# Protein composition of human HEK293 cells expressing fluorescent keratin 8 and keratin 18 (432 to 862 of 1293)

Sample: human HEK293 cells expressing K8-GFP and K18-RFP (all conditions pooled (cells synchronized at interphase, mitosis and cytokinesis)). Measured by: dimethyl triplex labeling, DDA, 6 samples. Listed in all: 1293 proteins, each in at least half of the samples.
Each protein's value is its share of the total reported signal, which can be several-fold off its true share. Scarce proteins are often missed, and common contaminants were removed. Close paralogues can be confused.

432. Eukaryotic translation initiation factor 3 subunit H (EIF3H) [0.032%]
433. Deoxyuridine 5'-triphosphate nucleotidohydrolase, mitochondrial (DUT) [0.031%]
434. 26S proteasome regulatory subunit 6B (PSMC4) [0.031%]
435. Septin-2 (SEPTIN2) [0.031%]
436. DnaJ homolog subfamily A member 1 (DNAJA1) [0.031%]
437. Creatine kinase U-type, mitochondrial (CKMT1A) [0.031%]
438. Scaffold attachment factor B1 (SAFB) [0.031%]
439. Four and a half LIM domains protein 1 (FHL1) [0.03%]
440. Fascin (FSCN1) [0.03%]
441. Large ribosomal subunit protein eL36 (RPL36) [0.03%]
442. Peroxiredoxin-5, mitochondrial (PRDX5) [0.03%]
443. Ornithine aminotransferase, mitochondrial (OAT) [0.03%]
444. Septin-7 (SEPTIN7) [0.03%]
445. RNA-binding protein 14 (RBM14) [0.029%]
446. Electron transfer flavoprotein subunit alpha, mitochondrial (ETFA) [0.029%]
447. Guanine nucleotide-binding protein G(I)/G(S)/G(T) subunit beta-1 (GNB1) [0.029%]
448. Spectrin beta chain, non-erythrocytic 1 (SPTBN1) [0.029%]
449. Splicing factor 3B subunit 1 (SF3B1) [0.029%]
450. Hepatoma-derived growth factor (HDGF) [0.029%]
451. Small nuclear ribonucleoprotein Sm D1 (SNRPD1) [0.029%]
452. SAP domain-containing ribonucleoprotein (SARNP) [0.029%]
453. Eukaryotic translation initiation factor 2 subunit 1 (EIF2S1) [0.028%]
454. NAD(P)H-hydrate epimerase (NAXE) [0.028%]
455. Nicotinamide phosphoribosyltransferase (NAMPT) [0.028%]
456. Aminoacyl tRNA synthase complex-interacting multifunctional protein 1 (AIMP1) [0.028%]
457. Adenylosuccinate synthetase isozyme 2 (ADSS2) [0.028%]
458. Probable ATP-dependent RNA helicase DDX6 (DDX6) [0.028%]
459. Ubiquitin-like protein NEDD8 (NEDD8) [0.028%]
460. Platelet-activating factor acetylhydrolase IB subunit alpha2 (PAFAH1B2) [0.028%]
461. Aspartate aminotransferase, cytoplasmic (GOT1) [0.028%]
462. 26S proteasome non-ATPase regulatory subunit 13 (PSMD13) [0.028%]
463. Ubiquitin thioesterase OTUB1 (OTUB1) [0.028%]
464. Transportin-1 (TNPO1) [0.028%]
465. Large ribosomal subunit protein eL24 (RPL24) [0.028%]
466. Eukaryotic translation initiation factor 3 subunit D (EIF3D) [0.027%]
467. Hsp90 co-chaperone Cdc37 (CDC37) [0.027%]
468. Pre-mRNA-processing-splicing factor 8 (PRPF8) [0.027%]
469. Alcohol dehydrogenase class-3 (ADH5) [0.027%]
470. Alpha-centractin (ACTR1A) [0.027%]
471. Coatomer subunit beta (COPB1) [0.027%]
472. DnaJ homolog subfamily C member 8 (DNAJC8) [0.026%]
473. Large ribosomal subunit protein eL38 (RPL38) [0.026%]
474. Ubiquitin-conjugating enzyme E2 L3 (UBE2L3) [0.026%]
475. 26S proteasome non-ATPase regulatory subunit 11 (PSMD11) [0.026%]
476. Sodium/potassium-transporting ATPase subunit alpha-1 (ATP1A1/ATP1A2) [0.026%]
477. Coatomer subunit delta (ARCN1) [0.026%]
478. Spermidine synthase (SRM) [0.026%]
479. PEST proteolytic signal-containing nuclear protein (PCNP) [0.026%]
480. Thioredoxin domain-containing protein 17 (TXNDC17) [0.026%]
481. S-adenosylmethionine synthase isoform type-2 (MAT2A) [0.026%]
482. Alpha-endosulfine (ENSA) [0.026%]
483. Eukaryotic translation initiation factor 4B (EIF4B) [0.026%]
484. DNA fragmentation factor subunit alpha (DFFA) [0.026%]
485. Cystathionine beta-synthase (CBS) [0.026%]
486. Dihydrolipoyl dehydrogenase, mitochondrial (DLD) [0.026%]
487. 26S proteasome regulatory subunit 10B (PSMC6) [0.025%]
488. ATP-binding cassette sub-family E member 1 (ABCE1) [0.025%]
489. Proteasome subunit beta type-3 (PSMB3) [0.025%]
490. Protein mago nashi homolog 2 (MAGOHB/MAGOH) [0.025%]
491. Dynein light chain 1, cytoplasmic (DYNLL1/DYNLL2) [0.025%]
492. Replication protein A 32 kDa subunit (RPA2) [0.025%]
493. Eukaryotic translation initiation factor 6 (EIF6) [0.025%]
494. Filamin-B (FLNB) [0.025%]
495. Myotrophin (MTPN) [0.025%]
496. Mitotic checkpoint protein BUB3 (BUB3) [0.025%]
497. Eukaryotic translation initiation factor 3 subunit G (EIF3G) [0.025%]
498. Acyl-CoA-binding protein (DBI) [0.025%]
499. Splicing factor 3A subunit 3 (SF3A3) [0.025%]
500. Coatomer subunit beta' (COPB2) [0.025%]
501. Basigin (BSG) [0.024%]
502. Cysteine and histidine-rich domain-containing protein 1 (CHORDC1) [0.024%]
503. Cleavage and polyadenylation specificity factor subunit 6 (CPSF6) [0.024%]
504. dCTP pyrophosphatase 1 (DCTPP1) [0.024%]
505. Myosin-10 (MYH10) [0.024%]
506. 26S proteasome non-ATPase regulatory subunit 1 (PSMD1) [0.024%]
507. Flap endonuclease 1 (FEN1) [0.024%]
508. Glycine--tRNA ligase (GARS1) [0.023%]
509. Myristoylated alanine-rich C-kinase substrate (MARCKS) [0.023%]
510. UV excision repair protein RAD23 homolog B (RAD23B) [0.023%]
511. 26S proteasome non-ATPase regulatory subunit 10 (PSMD10) [0.023%]
512. Hypoxia up-regulated protein 1 (HYOU1) [0.023%]
513. Cofilin-2 (CFL2) [0.023%]
514. Endothelial differentiation-related factor 1 (EDF1) [0.023%]
515. Adenylosuccinate lyase (ADSL) [0.023%]
516. Elongin-B (ELOB) [0.023%]
517. Ubiquitin-associated protein 2-like (UBAP2L) [0.023%]
518. Cold shock domain-containing protein E1 (CSDE1) [0.023%]
519. ADP-ribosylation factor 3 (ARF3/ARF1) [0.023%]
520. Transforming protein RhoA (RHOA/RHOC) [0.023%]
521. Glucosidase 2 subunit beta (PRKCSH) [0.023%]
522. Obg-like ATPase 1 (OLA1) [0.022%]
523. Caprin-1 (CAPRIN1) [0.022%]
524. Myosin regulatory light chain 12A (MYL12A/MYL12B/MYL9) [0.022%]
525. GMP synthase [glutamine-hydrolyzing] (GMPS) [0.022%]
526. 3'(2'),5'-bisphosphate nucleotidase 1 (BPNT1) [0.022%]
527. Amidophosphoribosyltransferase (PPAT) [0.022%]
528. Eukaryotic translation initiation factor 4E (EIF4E) [0.022%]
529. Protein arginine N-methyltransferase 1 (PRMT1) [0.022%]
530. Casein kinase II subunit alpha (CSNK2A1/CSNK2A3) [0.022%]
531. Heterogeneous nuclear ribonucleoprotein D-like (HNRNPDL) [0.022%]
532. Moesin (MSN) [0.022%]
533. Eukaryotic peptide chain release factor GTP-binding subunit ERF3A (GSPT1) [0.022%]
534. Ras GTPase-activating protein-binding protein 2 (G3BP2) [0.021%]
535. cAMP-dependent protein kinase type II-alpha regulatory subunit (PRKAR2A) [0.021%]
536. ATP synthase peripheral stalk subunit OSCP, mitochondrial (ATP5PO) [0.021%]
537. Farnesyl pyrophosphate synthase (FDPS) [0.021%]
538. Apoptosis-inducing factor 1, mitochondrial (AIFM1) [0.021%]
539. Signal recognition particle 9 kDa protein (SRP9) [0.021%]
540. Histone H2AX (H2AX/H2AC1) [0.021%]
541. Serrate RNA effector molecule homolog (SRRT) [0.021%]
542. Nucleolar RNA helicase 2 (DDX21) [0.021%]
543. Src substrate cortactin (CTTN) [0.021%]
544. Serine/arginine-rich splicing factor 11 (SRSF11) [0.021%]
545. Eukaryotic translation initiation factor 1A, X-chromosomal (EIF1AX/EIF1AY) [0.021%]
546. Ras-related protein Rab-1A (RAB1A/RAB1B/RAB8B/…) [0.021%]
547. Non-selective voltage-gated ion channel VDAC2 (VDAC2) [0.02%]
548. Protein FAM50A (FAM50A/FAM50B) [0.02%]
549. Ribonuclease inhibitor (RNH1) [0.02%]
550. Protein CDV3 homolog (CDV3) [0.02%]
551. Host cell factor 1 (HCFC1) [0.02%]
552. Eukaryotic translation initiation factor 3 subunit K (EIF3K) [0.02%]
553. F-actin-capping protein subunit beta (CAPZB) [0.02%]
554. 6-phosphogluconolactonase (PGLS) [0.02%]
555. Phenylalanine--tRNA ligase beta subunit (FARSB) [0.02%]
556. Copine-3 (CPNE3) [0.02%]
557. Treacle protein (TCOF1) [0.02%]
558. 26S proteasome non-ATPase regulatory subunit 7 (PSMD7) [0.019%]
559. U6 snRNA-associated Sm-like protein LSm2 (LSM2) [0.019%]
560. Cleavage stimulation factor subunit 2 (CSTF2) [0.019%]
561. RNA transcription, translation and transport factor protein (RTRAF) [0.019%]
562. Large ribosomal subunit protein eL33 (RPL35A) [0.019%]
563. U2 small nuclear ribonucleoprotein A' (SNRPA1) [0.019%]
564. Glutaredoxin-3 (GLRX3) [0.019%]
565. Actin-related protein 3 (ACTR3) [0.019%]
566. Proteasome activator complex subunit 3 (PSME3) [0.019%]
567. Glutamine--tRNA ligase (QARS1) [0.019%]
568. Cytochrome c oxidase subunit 6B1 (COX6B1) [0.019%]
569. Oxygen-dependent coproporphyrinogen-III oxidase, mitochondrial (CPOX) [0.019%]
570. Lamin-B2 (LMNB2) [0.019%]
571. Synaptic vesicle membrane protein VAT-1 homolog (VAT1) [0.019%]
572. Protein phosphatase 1G (PPM1G) [0.018%]
573. Enoyl-CoA hydratase, mitochondrial (ECHS1) [0.018%]
574. General vesicular transport factor p115 (USO1) [0.018%]
575. Fatty acid-binding protein 5 (FABP5) [0.018%]
576. Calumenin (CALU) [0.018%]
577. SERPINE1 mRNA-binding protein 1 (SERBP1) [0.018%]
578. Far upstream element-binding protein 3 (FUBP3) [0.018%]
579. Structural maintenance of chromosomes protein 2 (SMC2) [0.018%]
580. 26S proteasome regulatory subunit 6A (PSMC3) [0.018%]
581. Coatomer subunit zeta-1 (COPZ1) [0.018%]
582. DNA-dependent protein kinase catalytic subunit (PRKDC) [0.018%]
583. Zinc finger Ran-binding domain-containing protein 2 (ZRANB2) [0.018%]
584. Proteasome subunit beta type-4 (PSMB4) [0.018%]
585. Heterogeneous nuclear ribonucleoprotein U-like protein 1 (HNRNPUL1) [0.018%]
586. Protein S100-A11 (S100A11) [0.018%]
587. Sorcin (SRI) [0.018%]
588. RNA-binding protein 25 (RBM25) [0.018%]
589. Serine/arginine-rich splicing factor 10 (SRSF10/SRSF12) [0.017%]
590. Serine/arginine-rich splicing factor 9 (SRSF9) [0.017%]
591. Small ribosomal subunit protein eS24 (RPS24) [0.017%]
592. WD repeat-containing protein 1 (WDR1) [0.017%]
593. Eukaryotic translation initiation factor 4H (EIF4H) [0.017%]
594. 3-hydroxyacyl-CoA dehydrogenase type-2 (HSD17B10) [0.017%]
595. Acetyl-CoA acetyltransferase, cytosolic (ACAT2) [0.017%]
596. Platelet-activating factor acetylhydrolase IB subunit beta (PAFAH1B1) [0.017%]
597. Vesicle-fusing ATPase (NSF) [0.017%]
598. N-acetylneuraminate-9-phosphate synthase (NANS) [0.017%]
599. Coatomer subunit alpha (COPA) [0.016%]
600. ATP-dependent RNA helicase DHX15 (DHX15) [0.016%]
601. Reticulocalbin-1 (RCN1) [0.016%]
602. Cellular retinoic acid-binding protein 2 (CRABP2) [0.016%]
603. Histidine--tRNA ligase, cytoplasmic (HARS1) [0.016%]
604. Importin-4 (IPO4) [0.016%]
605. Histone deacetylase complex subunit SAP18 (SAP18) [0.016%]
606. U1 small nuclear ribonucleoprotein C (SNRPC) [0.016%]
607. Gamma-enolase (ENO2) [0.016%]
608. Elongation factor 1-alpha 2 (EEF1A2) [0.015%]
609. Ribosomal L1 domain-containing protein 1 (RSL1D1) [0.015%]
610. Ras-related protein Rab-7a (RAB7A) [0.015%]
611. Programmed cell death protein 5 (PDCD5) [0.015%]
612. Actin-related protein 2/3 complex subunit 3 (ARPC3) [0.015%]
613. Asparagine--tRNA ligase, cytoplasmic (NARS1) [0.015%]
614. Dynactin subunit 1 (DCTN1) [0.015%]
615. 5-hydroxymethyl-dUMP N-hydrolase (DNPH1) [0.015%]
616. H/ACA ribonucleoprotein complex subunit 1 (GAR1) [0.015%]
617. PDZ and LIM domain protein 1 (PDLIM1) [0.015%]
618. Angiomotin (AMOT) [0.015%]
619. ATP-dependent RNA helicase DDX19A (DDX19A/DDX19B) [0.015%]
620. ATP synthase F(1) complex subunit gamma, mitochondrial (ATP5F1C) [0.015%]
621. Glyoxylate reductase/hydroxypyruvate reductase (GRHPR) [0.015%]
622. Valine--tRNA ligase (VARS1) [0.015%]
623. Lysine--tRNA ligase (KARS1) [0.015%]
624. 26S proteasome non-ATPase regulatory subunit 4 (PSMD4) [0.015%]
625. Acetyl-CoA acetyltransferase, mitochondrial (ACAT1) [0.015%]
626. Protein enabled homolog (ENAH) [0.014%]
627. NSFL1 cofactor p47 (NSFL1C) [0.014%]
628. Proteasome subunit beta type-7 (PSMB7) [0.014%]
629. Pre-mRNA-processing factor 40 homolog A (PRPF40A) [0.014%]
630. Splicing factor 3B subunit 6 (SF3B6) [0.014%]
631. Small COPII coat GTPase SAR1A (SAR1A) [0.014%]
632. Protein S100-A13 (S100A13) [0.014%]
633. Guanine nucleotide-binding protein-like 3 (GNL3) [0.014%]
634. Leucine-rich repeat-containing protein 40 (LRRC40) [0.014%]
635. Eukaryotic translation initiation factor 3 subunit M (EIF3M) [0.014%]
636. AP-1 complex subunit beta-1 (AP1B1) [0.014%]
637. Vacuolar protein sorting-associated protein 29 (VPS29) [0.014%]
638. Aminopeptidase B (RNPEP) [0.014%]
639. DnaJ homolog subfamily A member 2 (DNAJA2) [0.014%]
640. Prefoldin subunit 2 (PFDN2) [0.014%]
641. PHD finger protein 6 (PHF6) [0.014%]
642. Protein DEK (DEK) [0.014%]
643. Ubiquilin-1 (UBQLN1) [0.013%]
644. Vacuolar protein sorting-associated protein 35 (VPS35) [0.013%]
645. Small ribosomal subunit protein eS17 (RPS17) [0.013%]
646. ADP-sugar pyrophosphatase (NUDT5) [0.013%]
647. U5 small nuclear ribonucleoprotein 40 kDa protein (SNRNP40) [0.013%]
648. V-type proton ATPase catalytic subunit A (ATP6V1A) [0.013%]
649. RNA-binding protein 8A (RBM8A) [0.013%]
650. Eukaryotic translation initiation factor 3 subunit J (EIF3J) [0.013%]
651. Growth factor receptor-bound protein 2 (GRB2) [0.013%]
652. 26S proteasome non-ATPase regulatory subunit 14 (PSMD14) [0.013%]
653. Ribosome biogenesis protein BRX1 homolog (BRIX1) [0.013%]
654. Stomatin-like protein 2, mitochondrial (STOML2) [0.013%]
655. General transcription factor 3C polypeptide 4 (GTF3C4) [0.013%]
656. Nucleolar protein 56 (NOP56) [0.013%]
657. Sideroflexin-1 (SFXN1) [0.013%]
658. SWI/SNF complex subunit SMARCC1 (SMARCC1) [0.013%]
659. Ubiquitin-conjugating enzyme E2 T (UBE2T) [0.013%]
660. ATP-dependent RNA helicase DDX39A (DDX39A) [0.013%]
661. Vigilin (HDLBP) [0.013%]
662. Lysosome-associated membrane glycoprotein 1 (LAMP1) [0.013%]
663. Single-stranded DNA-binding protein, mitochondrial (SSBP1) [0.013%]
664. Glutamate dehydrogenase 1, mitochondrial (GLUD1/GLUD2) [0.012%]
665. Insulin-degrading enzyme (IDE) [0.012%]
666. Transcription elongation factor A protein 1 (TCEA1/TCEA2) [0.012%]
667. Eukaryotic translation elongation factor 1 epsilon-1 (EEF1E1) [0.012%]
668. RNA-binding protein 39 (RBM39) [0.012%]
669. Profilin-2 (PFN2) [0.012%]
670. Alpha-galactosidase A (GLA) [0.012%]
671. Protein TFG (TFG) [0.012%]
672. Elongin-C (ELOC) [0.012%]
673. Nucleosome assembly protein 1-like 4 (NAP1L4) [0.012%]
674. Translin (TSN) [0.012%]
675. Serine/threonine-protein phosphatase 2A catalytic subunit alpha isoform (PPP2CA/PPP2CB) [0.012%]
676. RNA-binding protein 4 (RBM4/RBM4B) [0.012%]
677. Hydroxyacyl-coenzyme A dehydrogenase, mitochondrial (HADH) [0.012%]
678. Cleavage and polyadenylation specificity factor subunit 7 (CPSF7) [0.012%]
679. Ubiquitin carboxyl-terminal hydrolase isozyme L3 (UCHL3) [0.011%]
680. Cellular tumor antigen p53 (TP53) [0.011%]
681. Clathrin light chain B (CLTB) [0.011%]
682. Myeloid-derived growth factor (MYDGF) [0.011%]
683. Heat shock 70 kDa protein 4L (HSPA4L) [0.011%]
684. Signal recognition particle subunit SRP72 (SRP72) [0.011%]
685. Pyruvate dehydrogenase E1 component subunit beta, mitochondrial (PDHB) [0.011%]
686. General transcription factor II-I (GTF2I) [0.011%]
687. DnaJ homolog subfamily C member 7 (DNAJC7) [0.011%]
688. Putative protein-lysine deacylase ABHD14B (ABHD14B) [0.011%]
689. Heat shock protein 75 kDa, mitochondrial (TRAP1) [0.011%]
690. Small ribosomal subunit protein eS27 (RPS27) [0.011%]
691. Phosphoserine phosphatase (PSPH) [0.011%]
692. Sorting nexin-2 (SNX2) [0.011%]
693. Acidic leucine-rich nuclear phosphoprotein 32 family member E (ANP32E) [0.011%]
694. Regulator of nonsense transcripts 1 (UPF1) [0.011%]
695. Platelet-activating factor acetylhydrolase IB subunit alpha1 (PAFAH1B3) [0.011%]
696. Transcription factor BTF3 (BTF3) [0.011%]
697. Eukaryotic peptide chain release factor subunit 1 (ETF1) [0.011%]
698. Ataxin-10 (ATXN10) [0.011%]
699. Protein SGT1 homolog (SUGT1) [0.011%]
700. Serine/threonine-protein phosphatase PP1-alpha catalytic subunit (PPP1CA) [0.011%]
701. Nucleoporin Nup37 (NUP37) [0.011%]
702. 26S proteasome regulatory subunit 4 (PSMC1) [0.011%]
703. CCHC-type zinc finger nucleic acid binding protein (CNBP) [0.011%]
704. Glutamine--fructose-6-phosphate aminotransferase [isomerizing] 1 (GFPT1) [0.011%]
705. Sodium/potassium-transporting ATPase subunit beta-3 (ATP1B3) [0.011%]
706. High mobility group protein B2 (HMGB2) [0.011%]
707. Low molecular weight phosphotyrosine protein phosphatase (ACP1) [0.011%]
708. Prefoldin subunit 3 (VBP1) [0.011%]
709. Septin-11 (SEPTIN11) [0.011%]
710. Leucine-rich PPR motif-containing protein, mitochondrial (LRPPRC) [0.011%]
711. Calnexin (CANX) [0.011%]
712. Small glutamine-rich tetratricopeptide repeat-containing protein alpha (SGTA) [0.011%]
713. Histone H1.10 (H1-10) [0.011%]
714. Rab GDP dissociation inhibitor alpha (GDI1) [0.01%]
715. c-Myc-binding protein (MYCBP) [0.01%]
716. DNA-directed RNA polymerases I, II, and III subunit RPABC3 (POLR2H) [0.01%]
717. Luc7-like protein 3 (LUC7L3) [0.01%]
718. Ras-related protein Rab-11A (RAB11A/RAB11B) [0.01%]
719. Uridine 5'-monophosphate synthase (UMPS) [0.01%]
720. NEDD8-activating enzyme E1 catalytic subunit (UBA3) [0.01%]
721. N-alpha-acetyltransferase 15, NatA auxiliary subunit (NAA15) [0.01%]
722. Cytochrome b-c1 complex subunit 1, mitochondrial (UQCRC1) [0.01%]
723. ERO1-like protein alpha (ERO1A) [0.01%]
724. Proteasome inhibitor PI31 subunit (PSMF1) [0.01%]
725. Apoptotic chromatin condensation inducer in the nucleus (ACIN1) [0.01%]
726. Protein dpy-30 homolog (DPY30) [0.01%]
727. Drebrin (DBN1) [0.01%]
728. Non-histone chromosomal protein HMG-14 (HMGN1) [0.01%]
729. Protein canopy homolog 2 (CNPY2) [0.01%]
730. Coiled-coil domain-containing protein 124 (CCDC124) [0.01%]
731. Paraspeckle component 1 (PSPC1) [0.0099%]
732. Proteasome subunit alpha type-2 (PSMA2) [0.0099%]
733. Coactosin-like protein (COTL1) [0.0099%]
734. Tubulin--tyrosine ligase-like protein 12 (TTLL12) [0.0099%]
735. Nuclear pore complex protein Nup93 (NUP93) [0.0098%]
736. Proteasome subunit beta type-2 (PSMB2) [0.0098%]
737. TIP41-like protein (TIPRL) [0.0098%]
738. Protein SEC13 homolog (SEC13) [0.0098%]
739. Methionine adenosyltransferase 2 subunit beta (MAT2B) [0.0097%]
740. Large ribosomal subunit protein bL12m (MRPL12) [0.0097%]
741. Dehydrogenase/reductase SDR family member 6 (BDH2) [0.0097%]
742. U4/U6 small nuclear ribonucleoprotein Prp4 (PRPF4) [0.0097%]
743. Transcription elongation regulator 1 (TCERG1) [0.0097%]
744. COP9 signalosome complex subunit 8 (COPS8) [0.0096%]
745. Mesencephalic astrocyte-derived neurotrophic factor (MANF) [0.0096%]
746. Proteasome activator complex subunit 1 (PSME1) [0.0096%]
747. Tubulin alpha-1C chain (TUBA1C) [0.0096%]
748. Coatomer subunit epsilon (COPE) [0.0096%]
749. Eukaryotic translation initiation factor 4 gamma 2 (EIF4G2) [0.0095%]
750. Neutral amino acid transporter B(0) (SLC1A5) [0.0095%]
751. Exosome RNA helicase MTR4 (MTREX) [0.0094%]
752. BUB3-interacting and GLEBS motif-containing protein ZNF207 (ZNF207) [0.0094%]
753. Ras-related protein Rap-1b (RAP1B/RAP1A/RAP1BL) [0.0094%]
754. Superkiller complex protein 8 (SKIC8) [0.0093%]
755. Protein S100-A10 (S100A10) [0.0093%]
756. High mobility group protein HMG-I/HMG-Y (HMGA1) [0.0093%]
757. Ubiquitin carboxyl-terminal hydrolase isozyme L5 (UCHL5) [0.0092%]
758. RNA-binding protein 3 (RBM3) [0.0092%]
759. eIF5-mimic protein 2 (BZW1) [0.0092%]
760. Histone deacetylase 1 (HDAC1) [0.0092%]
761. Small ubiquitin-related modifier 1 (SUMO1) [0.0092%]
762. Cytoplasmic dynein 1 intermediate chain 2 (DYNC1I2) [0.0092%]
763. Crk-like protein (CRKL) [0.0091%]
764. Lysosome-associated membrane glycoprotein 2 (LAMP2) [0.0091%]
765. Pinin (PNN) [0.0091%]
766. S-methyl-5'-thioadenosine phosphorylase (MTAP) [0.0091%]
767. Stalled ribosome sensor GCN1 (GCN1) [0.0091%]
768. Ubiquitin carboxyl-terminal hydrolase 5 (USP5) [0.009%]
769. Na(+)/H(+) exchange regulatory cofactor NHE-RF1 (NHERF1) [0.009%]
770. Bleomycin hydrolase (BLMH) [0.009%]
771. Acireductone dioxygenase (ADI1) [0.009%]
772. RNA-binding protein 12 (RBM12) [0.0089%]
773. Nucleolar protein 58 (NOP58) [0.0089%]
774. Aconitate hydratase, mitochondrial (ACO2) [0.0089%]
775. DnaJ homolog subfamily B member 1 (DNAJB1) [0.0088%]
776. Tumor protein D54 (TPD52L2) [0.0088%]
777. Putative heat shock protein HSP 90-beta 2 (HSP90AB2P) [0.0087%]
778. Beta-hexosaminidase subunit beta (HEXB) [0.0087%]
779. Acyl-protein thioesterase 1 (LYPLA1) [0.0087%]
780. High mobility group protein B3 (HMGB3) [0.0086%]
781. H/ACA ribonucleoprotein complex subunit 2 (NHP2) [0.0086%]
782. Zyxin (ZYX) [0.0086%]
783. Thioredoxin domain-containing protein 12 (TXNDC12) [0.0086%]
784. Mitogen-activated protein kinase 1 (MAPK1) [0.0086%]
785. WD40 repeat-containing protein SMU1 (SMU1) [0.0086%]
786. Ubiquitin-fold modifier-conjugating enzyme 1 (UFC1) [0.0085%]
787. Alpha-aminoadipic semialdehyde dehydrogenase (ALDH7A1) [0.0085%]
788. SUMO-activating enzyme subunit 1 (SAE1) [0.0085%]
789. Solute carrier family 25 member 3 (SLC25A3) [0.0085%]
790. Eukaryotic translation initiation factor 2 subunit 2 (EIF2S2) [0.0084%]
791. Coatomer subunit gamma-1 (COPG1) [0.0084%]
792. Alpha-actinin-1 (ACTN1) [0.0084%]
793. Heterogeneous nuclear ribonucleoprotein Q (SYNCRIP) [0.0083%]
794. Mitochondrial import inner membrane translocase subunit Tim8 B (TIMM8B) [0.0083%]
795. 28S rRNA (cytosine(4447)-C(5))-methyltransferase (NOP2) [0.0083%]
796. Copine-1 (CPNE1) [0.0083%]
797. Cathepsin D (CTSD) [0.0083%]
798. Band 4.1-like protein 2 (EPB41L2) [0.0082%]
799. Rootletin (CROCC) [0.0082%]
800. Ubiquitin-conjugating enzyme E2 S (UBE2S) [0.0082%]
801. Biliverdin reductase A (BLVRA) [0.0081%]
802. 5'-3' exoribonuclease 2 (XRN2) [0.0081%]
803. Sterol carrier protein 2 (SCP2) [0.0081%]
804. Anamorsin (CIAPIN1) [0.008%]
805. Cytoplasmic dynein 1 light intermediate chain 1 (DYNC1LI1) [0.008%]
806. Monocarboxylate transporter 1 (SLC16A1) [0.008%]
807. Actin-related protein 2/3 complex subunit 2 (ARPC2) [0.008%]
808. Leucine-rich repeat-containing protein 59 (LRRC59) [0.0079%]
809. Succinate dehydrogenase [ubiquinone] flavoprotein subunit, mitochondrial (SDHA) [0.0079%]
810. Chromobox protein homolog 5 (CBX5) [0.0079%]
811. Isocitrate dehydrogenase [NADP] cytoplasmic (IDH1) [0.0079%]
812. Inorganic pyrophosphatase 2, mitochondrial (PPA2) [0.0079%]
813. Prolyl endopeptidase (PREP) [0.0078%]
814. 26S proteasome non-ATPase regulatory subunit 3 (PSMD3) [0.0078%]
815. Enhancer of mRNA-decapping protein 4 (EDC4) [0.0078%]
816. Serine/threonine-protein phosphatase 5 (PPP5C) [0.0078%]
817. COP9 signalosome complex subunit 2 (COPS2) [0.0077%]
818. Leucine--tRNA ligase, cytoplasmic (LARS1) [0.0077%]
819. Core histone macro-H2A.2 (MACROH2A2) [0.0077%]
820. UMP-CMP kinase (CMPK1) [0.0075%]
821. Eukaryotic translation initiation factor 1 (EIF1/EIF1B) [0.0075%]
822. H/ACA ribonucleoprotein complex subunit DKC1 (DKC1) [0.0075%]
823. Jupiter microtubule associated homolog 2 (JPT2) [0.0075%]
824. Medium-chain specific acyl-CoA dehydrogenase, mitochondrial (ACADM) [0.0075%]
825. COP9 signalosome complex subunit 4 (COPS4) [0.0075%]
826. ADP-ribosylation factor 4 (ARF4) [0.0074%]
827. Chromobox protein homolog 1 (CBX1) [0.0073%]
828. Thioredoxin reductase 1, cytoplasmic (TXNRD1) [0.0073%]
829. ATPase inhibitor, mitochondrial (ATP5IF1) [0.0073%]
830. Delta(3,5)-Delta(2,4)-dienoyl-CoA isomerase, mitochondrial (ECH1) [0.0073%]
831. Succinate--CoA ligase [ADP/GDP-forming] subunit alpha, mitochondrial (SUCLG1) [0.0072%]
832. Ribonucleoside-diphosphate reductase large subunit (RRM1) [0.0072%]
833. Regulation of nuclear pre-mRNA domain-containing protein 1B (RPRD1B) [0.0072%]
834. WW domain-binding protein 11 (WBP11) [0.0072%]
835. Cytochrome b-c1 complex subunit 7 (UQCRB) [0.0072%]
836. Thymidylate kinase (DTYMK) [0.0071%]
837. Ras GTPase-activating-like protein IQGAP1 (IQGAP1) [0.0071%]
838. YTH domain-containing family protein 2 (YTHDF2) [0.0071%]
839. Casein kinase II subunit beta (CSNK2B) [0.0071%]
840. Dynein light chain roadblock-type 1 (DYNLRB1) [0.0071%]
841. Syntaxin-12 (STX12) [0.007%]
842. Annexin A11 (ANXA11) [0.007%]
843. Exosome complex component MTR3 (EXOSC6) [0.007%]
844. Quinone oxidoreductase (CRYZ) [0.007%]
845. Protein PBDC1 (PBDC1) [0.007%]
846. Cytoplasmic aconitate hydratase (ACO1) [0.007%]
847. Multifunctional methyltransferase subunit TRM112-like protein (TRMT112) [0.007%]
848. Probable serine carboxypeptidase CPVL (CPVL) [0.007%]
849. N-alpha-acetyltransferase 50 (NAA50) [0.0069%]
850. Histone acetyltransferase type B catalytic subunit (HAT1) [0.0069%]
851. Cell cycle and apoptosis regulator protein 2 (CCAR2) [0.0069%]
852. NPC intracellular cholesterol transporter 2 (NPC2) [0.0069%]
853. Calpain small subunit 1 (CAPNS1) [0.0069%]
854. Cell division cycle 5-like protein (CDC5L) [0.0069%]
855. Structural maintenance of chromosomes protein 1A (SMC1A) [0.0068%]
856. AH receptor-interacting protein (AIP) [0.0068%]
857. Synapse-associated protein 1 (SYAP1) [0.0068%]
858. Mitotic spindle assembly checkpoint protein MAD2A (MAD2L1) [0.0067%]
859. 17S U2 SnRNP complex component HTATSF1 (HTATSF1) [0.0067%]
860. Heterogeneous nuclear ribonucleoprotein U-like protein 2 (HNRNPUL2) [0.0067%]
861. Protein MIX23 (MIX23) [0.0067%]
862. L-xylulose reductase (DCXR) [0.0067%]